Malonate-semialdehyde dehydrogenase (iolA), Bacillus subtilis [P42412]

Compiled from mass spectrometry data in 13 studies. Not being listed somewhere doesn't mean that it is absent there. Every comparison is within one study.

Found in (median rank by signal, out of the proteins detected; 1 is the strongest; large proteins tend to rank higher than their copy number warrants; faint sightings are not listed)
pellicle biofilm [#640 of 2500 (1 study)]
spores [#520 of 1500 (2 studies, 440 to 590)]
spores and germinating cells [#660 of 1500 (1 study)]
cultured cells [#730 of 1700 (8 studies, middle half 420 to 1000)]

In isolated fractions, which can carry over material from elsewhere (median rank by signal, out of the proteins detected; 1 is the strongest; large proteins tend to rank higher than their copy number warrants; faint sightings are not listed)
cultured cells, cytosol [#31 of 800 (1 study)]

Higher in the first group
Bacillus subtilis 168 cells grown in LB; transition phase vs late exponential phase, wild type: 2.4-fold (n=4)

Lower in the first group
Bacillus subtilis 168 cells grown in LB; ymcA deletion vs wild type, late exponential phase: 2.1-fold (n=4)
Bacillus subtilis 168 cells grown in LB; ymcA deletion vs (p)ppGpp0 parent, late exponential phase: 2.3-fold (n=4)
pellicle biofilm of Bacillus subtilis NCIB 3610; 20 h vs 8 h of biofilm growth: 2.3-fold (n=3)
pellicle biofilm of Bacillus subtilis NCIB 3610; 32 h vs 8 h of biofilm growth: 2-fold (n=3)